Title: Rattus norvegicus Solute carrier family 12 member 2 (Slc12a2) [E9PTX9]

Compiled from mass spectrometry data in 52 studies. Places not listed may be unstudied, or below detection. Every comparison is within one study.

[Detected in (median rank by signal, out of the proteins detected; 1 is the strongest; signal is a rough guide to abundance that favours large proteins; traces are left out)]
• submandibular gland  rank 83 of 4700 (1 study)
• neurointermediate lobe of pituitary  rank 270 of 7000 (1 study)
• cerebellar white matter  rank 240 of 4900 (1 study)
• trigeminal ganglion  rank 400 of 4800 (1 study)
• prostate  rank 380 of 3900 (1 study)
• cochlea  rank 300 of 2000 (1 study)
• cerebellum molecular layer  rank 490 of 5100 (1 study)
• spinal dorsal horn  rank 310 of 1700 (1 study)
• nucleus accumbens  rank 830 of 5900 (2 studies, 690 to 960)
• hippocampus  rank 720 of 4400 (9 studies, middle half 600 to 1100)
• spinal cord  rank 900 of 6700 (2 studies, 660 to 1100)
• medial prefrontal cortex  rank 890 of 4500 (1 study)
• neocortex  rank 910 of 3300 (1 study)
• brain  rank 980 of 3600 (4 studies, 810 to 1300)
• cerebral cortex  rank 1000 of 3900 (1 study)
• colon  rank 780 of 1800 (1 study)
• bone marrow mesenchymal stromal cells  rank 1600 of 7300 (1 study)
• medial amygdala  rank 1300 of 4500 (1 study)
• frontal cortex  rank 1700 of 5800 (2 studies, 850 to 2600)
• heart primordium  rank 2000 of 7200 (1 study)
• blood  rank 880 of 1400 (1 study)
• glomerulus  rank 1900 of 6200 (1 study)
• oligodendrocyte precursor cells  rank 1600 of 3400 (1 study)
• primitive heart tube  rank 2400 of 7100 (1 study)
• lung  rank 2500 of 7600 (2 studies, 2500 to 2600)
• R28 cells  rank 2000 of 4200 (1 study)
• kidney tubules  rank 2400 of 5900 (1 study)
• skeletal muscle  rank 1900 of 3400 (1 study)
• heart left ventricle  rank 2200 of 3900 (1 study)
• heart  rank 2800 of 6400 (3 studies, 2600 to 2800)
• kidney  rank 3200 of 7600 (2 studies, 2900 to 3600)
• left atrium  rank 2800 of 5600 (1 study)
• PC12 cells  rank 2300 of 3700 (2 studies, 2100 to 2500)
• cultured neuronal cells  rank 3000 of 6300 (1 study)
• left ventricle  rank 3000 of 5400 (1 study)
• cardiomyocytes  rank 3100 of 5500 (1 study)
• right atrium  rank 3200 of 5700 (1 study)
• right ventricle  rank 3200 of 5300 (1 study)
• cortical neurons  rank 3100 of 4700 (1 study)
• INS-1E cells  rank 5100 of 10000 (1 study)

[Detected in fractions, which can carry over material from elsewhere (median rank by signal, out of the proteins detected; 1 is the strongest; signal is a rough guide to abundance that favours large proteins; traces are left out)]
• L6 myoblasts, membranes  rank 120 of 6200 (1 study)
• cortical neurons, cell surface  rank 100 of 830 (1 study)
• frontal cortex, synaptosomes  rank 690 of 6700 (1 study)
• hippocampus, synaptoneurosomes  rank 660 of 3800 (1 study)

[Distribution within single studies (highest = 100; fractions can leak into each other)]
• skeletal muscle 100, lung 80, kidney 38, testis 27
• fractions of INS-1E cells: nucleus 100, membranes 65, whole 35, cytoplasm 3

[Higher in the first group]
• NHE6 knockout vs wild type — hippocampus of young (1.5-month-old) male rats — 1.5-fold (n=7)

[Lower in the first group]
• 3D spheroid culture vs 2D monolayer culture — primary cells from DMBA-induced mammary tumours of female Wistar rats, expanded in culture — 1.7-fold (n=5)

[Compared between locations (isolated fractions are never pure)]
• brain vs liver — Rattus norvegicus — quantified only in brain (n=3)
• cytoplasm vs total lysate — Rattus norvegicus INS-1E cells — 17-fold lower (n=3)
• nucleus vs total lysate — Rattus norvegicus INS-1E cells — 2.7-fold higher (n=3)
• lung vs kidney — Rattus norvegicus — 1.9-fold higher (n=4)
• leg muscle vs kidney — Rattus norvegicus — 2.9-fold higher (n=4)

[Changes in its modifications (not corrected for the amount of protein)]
• S73 phosphorylation (E9PTX9): berberine vs untreated — differentiated rat L6 myotubes — 6.7-fold higher (n=4)
• S73 phosphorylation (E9PTX9): DNP vs untreated — differentiated rat L6 myotubes — 26-fold higher (n=4)
• S73 phosphorylation (E9PTX9): aripiprazole vs untreated — differentiated rat L6 myotubes — 31-fold higher (n=4)
• S73 phosphorylation (E9PTX9): AICAR and A-769662 vs untreated — differentiated rat L6 myotubes — 11-fold higher (n=3)
• S73 phosphorylation (E9PTX9): hyperosmotic stress vs untreated — differentiated rat L6 myotubes — 2.1-fold higher (n=3)
• T203 and/or T208 phosphorylation (E9PTX9): DNP vs untreated — differentiated rat L6 myotubes — 2.4-fold lower (n=4)
• T203 and/or T208 phosphorylation (E9PTX9): thapsigargin vs untreated — differentiated rat L6 myotubes — 3.4-fold higher (n=4)
• T203 and/or T208 phosphorylation (E9PTX9): hyperosmotic stress vs untreated — differentiated rat L6 myotubes — 12-fold higher (n=3)